# Sus scrofa SLC9A6, Sodium/hydrogen exchanger [A0A5G2RK63]

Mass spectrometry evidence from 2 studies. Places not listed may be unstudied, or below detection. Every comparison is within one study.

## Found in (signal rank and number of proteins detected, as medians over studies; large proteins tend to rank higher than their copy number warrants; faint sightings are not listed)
cerebral cortex: no. 2400 of 4600 (1 study)
caudate nucleus: no. 2800 of 5100 (1 study)
anterior pituitary cells: no. 4200 of 6400 (1 study)